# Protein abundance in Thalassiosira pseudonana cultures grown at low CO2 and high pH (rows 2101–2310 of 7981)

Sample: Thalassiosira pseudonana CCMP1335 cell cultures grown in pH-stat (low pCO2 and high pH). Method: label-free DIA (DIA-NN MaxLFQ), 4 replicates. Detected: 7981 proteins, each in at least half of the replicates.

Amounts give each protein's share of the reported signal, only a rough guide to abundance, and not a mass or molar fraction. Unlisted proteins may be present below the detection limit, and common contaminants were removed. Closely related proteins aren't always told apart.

- Uncharacterized protein (THAPSDRAFT_22163)  42 ppm
- NECAP PHear domain-containing protein (THAPSDRAFT_25025)  42 ppm
- Brix domain-containing protein (THAPSDRAFT_30454)  42 ppm
- Delta carbonic anhydrase (deltaCA)  42 ppm
- Cryptochrome/Photolyase family 1 (CPF1)  42 ppm
- Xanthine phosphoribosyltransferase (THAPSDRAFT_269004)  42 ppm
- Aldo-keto reductase (THAPSDRAFT_262567)  42 ppm
- Thioredoxin-like fold domain-containing protein (THAPSDRAFT_19465)  42 ppm
- CTP synthase (THAPSDRAFT_269080)  42 ppm
- Uncharacterized protein (THAPSDRAFT_4022)  42 ppm
- Cell cycle control protein cwf4 (THAPSDRAFT_41106)  42 ppm
- Plastid lipid-associated protein/fibrillin conserved domain-containing protein (THAPSDRAFT_24906)  41 ppm
- Calmodulin (THAPSDRAFT_21590)  41 ppm
- Uncharacterized protein (THAPSDRAFT_21229)  41 ppm
- PH domain-containing protein (THAPSDRAFT_22857)  41 ppm
- RRM domain-containing protein (THAPSDRAFT_20814)  41 ppm
- Ion transport domain-containing protein (THAPSDRAFT_23036)  41 ppm
- Uncharacterized protein (THAPSDRAFT_24260)  41 ppm
- Uncharacterized protein (THAPSDRAFT_4207)  41 ppm
- WD40-repeat protein (THAPSDRAFT_269030)  41 ppm
- Parahox neighbor (THAPSDRAFT_39767)  41 ppm
- WD40 repeat-like protein (THAPSDRAFT_15822)  41 ppm
- Uncharacterized protein (THAPSDRAFT_21455)  41 ppm
- FAD/NAD(P)-binding domain-containing protein (THAPSDRAFT_38602)  41 ppm
- Uncharacterized protein (THAPSDRAFT_1817)  41 ppm
- Uncharacterized protein (THAPSDRAFT_21692)  41 ppm
- SCP domain-containing protein (THAPS_263212)  41 ppm
- Sep-like protein (THAPSDRAFT_270212)  41 ppm
- E3 ubiquitin-protein ligase (THAPSDRAFT_23971)  41 ppm
- Cation efflux protein transmembrane domain-containing protein (THAPSDRAFT_22171)  41 ppm
- Ribonuceoprotein (THAPSDRAFT_261541)  41 ppm
- HSF-type DNA-binding domain-containing protein (HSF2)  41 ppm
- TRP C-terminal domain-containing protein (THAPSDRAFT_25199)  41 ppm
- Peptidase M50 domain-containing protein (THAPSDRAFT_20920)  41 ppm
- Inositol 5-phosphatase (THAPSDRAFT_2555)  41 ppm
- Transcription initiation factor IIF subunit alpha (THAPSDRAFT_23667)  41 ppm
- Protein-serine/threonine kinase (THAPSDRAFT_37571)  41 ppm
- peptidylprolyl isomerase (THAPSDRAFT_25115)  41 ppm
- PDZ domain-containing protein (THAPSDRAFT_3113)  41 ppm
- MPN domain-containing protein (THAPSDRAFT_38225)  41 ppm
- Uncharacterized protein (THAPSDRAFT_2184)  41 ppm
- NAD-dependent malic enzyme (NAD-ME)  41 ppm
- J domain-containing protein (THAPSDRAFT_22200)  41 ppm
- Chromodomain-helicase (THAPSDRAFT_263816)  41 ppm
- Uncharacterized protein (THAPSDRAFT_bd1755)  41 ppm
- Tom70-like protein (THAPSDRAFT_262819)  41 ppm
- Lysophospholipid acyltransferase (THAPSDRAFT_31566)  41 ppm
- EF-hand domain-containing protein (THAPSDRAFT_270137)  41 ppm
- Uncharacterized protein (THAPSDRAFT_22008)  41 ppm
- tRNA (guanine-N(7)-)-methyltransferase non-catalytic subunit (THAPSDRAFT_21305)  41 ppm
- Uncharacterized protein (THAPSDRAFT_24874)  41 ppm
- Importin subunit alpha (THAPSDRAFT_26082)  41 ppm
- Uncharacterized protein (THAPSDRAFT_38473)  40 ppm
- NAD(P)-binding domain-containing protein (THAPSDRAFT_32845)  40 ppm
- CS domain-containing protein (THAPSDRAFT_1857)  40 ppm
- Serine/threonine-protein phosphatase (THAPSDRAFT_2538)  40 ppm
- Uncharacterized protein (THAPSDRAFT_268304)  40 ppm
- methionine--tRNA ligase (MTS2_2)  40 ppm
- MAGE domain-containing protein (THAPSDRAFT_24888)  40 ppm
- Actin-related protein centractin-like protein (ACT4)  40 ppm
- Uncharacterized protein (THAPS_38123)  40 ppm
- DNA damage-binding protein 1 (THAPSDRAFT_2182)  40 ppm
- Carotenoid oxygenase (THAPSDRAFT_40597)  40 ppm
- Uncharacterized protein (THAPS_23511)  40 ppm
- DUF393 domain-containing protein (THAPSDRAFT_24338)  40 ppm
- Ribosomal RNA-processing protein 43 (THAPSDRAFT_24323)  40 ppm
- RNA helicase (THAPSDRAFT_40929)  40 ppm
- Methyltransferase (THAPSDRAFT_268526)  40 ppm
- RNA helicase (THAPSDRAFT_269450)  40 ppm
- DUF1995 domain-containing protein (THAPSDRAFT_25302)  40 ppm
- Prolyl endopeptidase (THAPSDRAFT_262750)  40 ppm
- EGF-like domain-containing protein (THAPSDRAFT_24599)  40 ppm
- DUF202 domain-containing protein (THAPS_38190)  40 ppm
- Glutamine--fructose-6-phosphate aminotransferase [isomerizing] (GFA_1)  40 ppm
- RWD domain-containing protein (THAPSDRAFT_21527)  40 ppm
- fumarate reductase (NADH) (FRD1)  40 ppm
- Uncharacterized protein (THAPSDRAFT_25848)  40 ppm
- Integrase zinc-binding domain-containing protein (THAPSDRAFT_1365)  40 ppm
- Transcription elongation factor (THAPSDRAFT_8433)  40 ppm
- H-atpase subunit alpha (THAPSDRAFT_bd524)  40 ppm
- Uncharacterized protein (THAPS_25350)  40 ppm
- Probable naphthoate synthase (NPS1)  40 ppm
- CRM domain-containing protein (THAPSDRAFT_5532)  40 ppm
- lycopene beta-cyclase (THAPSDRAFT_270357)  39 ppm
- GST N-terminal domain-containing protein (THAPSDRAFT_268773)  39 ppm
- hydroxyacylglutathione hydrolase (THAPSDRAFT_268293)  39 ppm
- type I protein arginine methyltransferase (THAPSDRAFT_28185)  39 ppm
- Uncharacterized protein (THAPSDRAFT_1075)  39 ppm
- P-type Ca(2+) transporter (THAPSDRAFT_264016)  39 ppm
- histidinol-phosphatase (THAPSDRAFT_31846)  39 ppm
- PX domain-containing protein (THAPSDRAFT_19553)  39 ppm
- Coatomer subunit zeta (THAPSDRAFT_23050)  39 ppm
- Choline transporter-like protein (THAPSDRAFT_22820)  39 ppm
- CENP-V/GFA domain-containing protein (THAPSDRAFT_1060)  39 ppm
- purine-nucleoside phosphorylase (PNP1)  39 ppm
- Peptidyl-prolyl cis-trans isomerase (THAPSDRAFT_31034)  39 ppm
- Uncharacterized protein (THAPSDRAFT_24910)  39 ppm
- Ubiquitin-like domain-containing protein (THAPSDRAFT_31064)  39 ppm
- Uncharacterized protein (THAPSDRAFT_22847)  39 ppm
- Trifunctional enzyme subunit alpha, mitochondrial (THAPSDRAFT_26365)  39 ppm
- SUMO-conjugating enzyme UBC9 (THAPSDRAFT_21811)  39 ppm
- Protein kinase domain-containing protein (THAPSDRAFT_37592)  39 ppm
- ATP-dependent RNA helicase (THAPSDRAFT_261839)  39 ppm
- Uncharacterized protein (THAPSDRAFT_23714)  39 ppm
- Protein kinase domain-containing protein (THAPSDRAFT_38513)  39 ppm
- Leo1-like protein (THAPSDRAFT_4757)  39 ppm
- Dynamin N-terminal domain-containing protein (THAPSDRAFT_20698)  39 ppm
- NAD-dependent epimerase/dehydratase domain-containing protein (THAPSDRAFT_20986)  39 ppm
- Thioredoxin f (Trx-f)  39 ppm
- CHORD domain-containing protein (THAPSDRAFT_8417)  39 ppm
- Transcription elongation factor SPT5 (THAPSDRAFT_2897)  39 ppm
- DNA end binding protein (THAPSDRAFT_263641)  39 ppm
- PUM-HD domain-containing protein (THAPSDRAFT_31938)  39 ppm
- Thioredoxin domain-containing protein (THAPSDRAFT_2543)  39 ppm
- Adenylate cyclase (THAPSDRAFT_262088)  39 ppm
- Phytanoyl-CoA dioxygenase (THAPSDRAFT_11557)  39 ppm
- Adenylate kinase (THAPSDRAFT_18796)  39 ppm
- phosphoglycerate mutase (2,3-diphosphoglycerate-dependent) (THAPSDRAFT_17735)  39 ppm
- Delta-1-pyrroline-5-carboxylate synthase (P5CS)  39 ppm
- glutathione transferase (THAPSDRAFT_268449)  39 ppm
- Fe2OG dioxygenase domain-containing protein (THAPSDRAFT_8841)  39 ppm
- CobW C-terminal domain-containing protein (THAPSDRAFT_262540)  39 ppm
- Uncharacterized protein (THAPSDRAFT_7778)  39 ppm
- Bicarbonate transporter-like transmembrane domain-containing protein (THAPSDRAFT_13887)  39 ppm
- Uncharacterized protein (THAPSDRAFT_4502)  39 ppm
- Uncharacterized protein (THAPSDRAFT_25158)  39 ppm
- Mitochondrial pyruvate carrier (THAPSDRAFT_33919)  39 ppm
- S-adenosylmethionine transporter (THAPSDRAFT_36088)  38 ppm
- Uncharacterized protein (THAPS_23601)  38 ppm
- Peptidyl-prolyl cis-trans isomerase (THAPS_797)  38 ppm
- Uncharacterized protein (THAPSDRAFT_789)  38 ppm
- Peptidase A1 domain-containing protein (THAPSDRAFT_268060)  38 ppm
- Cytochrome c-553 (THAPSDRAFT_35934)  38 ppm
- SAC3/GANP/THP3 conserved domain-containing protein (THAPSDRAFT_22385)  38 ppm
- 50S ribosomal protein L27 (THAPSDRAFT_20420)  38 ppm
- formate--tetrahydrofolate ligase (THAPSDRAFT_33000)  38 ppm
- Large ribosomal subunit protein uL30-like ferredoxin-like fold domain-containing protein (THAPSDRAFT_36406)  38 ppm
- RNA helicase (THAPSDRAFT_262908)  38 ppm
- NUP160 middle TPR domain-containing protein (THAPSDRAFT_24655)  38 ppm
- Arsenite methyltransferase (THAPSDRAFT_263461)  38 ppm
- Pyridoxal phosphate homeostasis protein (THAPSDRAFT_31757)  38 ppm
- Small-subunit processome Utp12 domain-containing protein (THAPSDRAFT_34596)  38 ppm
- Endonuclease/exonuclease/phosphatase domain-containing protein (THAPSDRAFT_36366)  38 ppm
- Adaptor protein ClpS core domain-containing protein (THAPS_6809)  38 ppm
- Importin N-terminal domain-containing protein (THAPSDRAFT_34505)  38 ppm
- protein-serine/threonine phosphatase (THAPSDRAFT_15472)  38 ppm
- Uncharacterized protein (THAPSDRAFT_873)  38 ppm
- Cdc23 domain-containing protein (THAPSDRAFT_35095)  38 ppm
- Uncharacterized protein (THAPSDRAFT_5304)  38 ppm
- Uncharacterized protein (THAPSDRAFT_27208)  38 ppm
- Uncharacterized protein (THAPSDRAFT_21966)  38 ppm
- Large ribosomal subunit protein bL28m (RM24)  38 ppm
- Steroid binding protein 2 (THAPSDRAFT_264339)  38 ppm
- G domain-containing protein (THAPSDRAFT_17110)  38 ppm
- Uncharacterized protein (THAPSDRAFT_2690)  38 ppm
- Protein kinase domain-containing protein (THAPSDRAFT_36053)  38 ppm
- D-amino acid dehydrogenase (THAPSDRAFT_261126)  37 ppm
- Helicase-associated domain-containing protein (THAPSDRAFT_24921)  37 ppm
- ethanolamine kinase (THAPSDRAFT_25639)  37 ppm
- SET domain-containing protein (THAPSDRAFT_3190)  37 ppm
- Prolyl endopeptidase (THAPSDRAFT_41892)  37 ppm
- Protein kinase domain-containing protein (THAPSDRAFT_36889)  37 ppm
- Cytochrome oxidase-like protein (THAPSDRAFT_262457)  37 ppm
- Uncharacterized protein (THAPSDRAFT_9230)  37 ppm
- Condensin complex subunit 1 C-terminal domain-containing protein (THAPSDRAFT_8748)  37 ppm
- Helicase-associated domain-containing protein (THAPSDRAFT_24106)  37 ppm
- Nuclear control of ATPase protein 2 (THAPSDRAFT_8334)  37 ppm
- SPX domain-containing protein (THAPSDRAFT_1779)  37 ppm
- Uncharacterized protein (THAPSDRAFT_22075)  37 ppm
- Non-structural maintenance of chromosomes element 1 homolog (THAPSDRAFT_4743)  37 ppm
- Aminotransferase (THAPSDRAFT_460)  37 ppm
- Isochorismatase-like domain-containing protein (THAPSDRAFT_33024)  37 ppm
- Eukaryotic translation initiation factor 4E (THAPSDRAFT_261607)  37 ppm
- Plastid lipid-associated protein/fibrillin conserved domain-containing protein (THAPSDRAFT_1071)  37 ppm
- Cysteine--tRNA ligase (CTS2)  37 ppm
- Coatomer subunit epsilon (COP6)  37 ppm
- Carrier domain-containing protein (THAPSDRAFT_22506)  37 ppm
- D-isomer specific 2-hydroxyacid dehydrogenase NAD-binding domain-containing protein (THAPSDRAFT_24619)  37 ppm
- Serine aminopeptidase S33 domain-containing protein (THAPSDRAFT_8472)  37 ppm
- Mandelate racemase/muconate lactonizing enzyme C-terminal domain-containing protein (THAPSDRAFT_32882)  37 ppm
- SAM-dependent MTase RsmB/NOP-type domain-containing protein (THAPSDRAFT_9908)  37 ppm
- Glucuronate isomerase (THAPSDRAFT_264628)  37 ppm
- Ion transport domain-containing protein (THAPS_7070)  37 ppm
- Uncharacterized protein (THAPSDRAFT_23728)  37 ppm
- vesicle-fusing ATPase (VPS4)  37 ppm
- RNA splicing factor (THAPSDRAFT_41117)  37 ppm
- Peptidase A1 domain-containing protein (THAPSDRAFT_41632)  37 ppm
- Thiazole synthase (thiG)  37 ppm
- N(6)-L-threonylcarbamoyladenine synthase (THAPSDRAFT_bd74)  37 ppm
- Protein kinase domain-containing protein (THAPSDRAFT_37523)  37 ppm
- Atpase-like protein (THAPSDRAFT_12403)  37 ppm
- DNA-directed RNA polymerase subunit (RPA1)  37 ppm
- 3-hydroxyacyl-[acyl-carrier-protein] dehydratase (THAPSDRAFT_34681)  36 ppm
- Uncharacterized protein (THAPSDRAFT_4710)  36 ppm
- Prefoldin subunit 2 (THAPSDRAFT_21686)  36 ppm
- THIF-type NAD/FAD binding fold domain-containing protein (THAPSDRAFT_17815)  36 ppm
- Calcium-dependent protein kinase (THAPSDRAFT_34059)  36 ppm
- HIT domain-containing protein (THAPSDRAFT_31751)  36 ppm
- K Homology domain-containing protein (THAPSDRAFT_21673)  36 ppm
- Suppressor of forked domain-containing protein (THAPSDRAFT_20911)  36 ppm
- Peptidase S9 prolyl oligopeptidase catalytic domain-containing protein (THAPSDRAFT_8990)  36 ppm
- SUI1 domain-containing protein (THAPSDRAFT_10731)  36 ppm
- Superoxide dismutase (THAPS_263062)  36 ppm
- Fe2OG dioxygenase domain-containing protein (THAPSDRAFT_1912)  36 ppm
- Uncharacterized protein (THAPSDRAFT_10071)  36 ppm
- Ubiquitin fusion degradation protein 1 (THAPSDRAFT_16926)  36 ppm
- EGF-like domain-containing protein (THAPSDRAFT_2021)  36 ppm
- PX domain-containing protein (THAPSDRAFT_24379)  36 ppm
- RRM domain-containing protein (THAPSDRAFT_4765)  36 ppm
- Sm domain-containing protein (THAPSDRAFT_37962)  36 ppm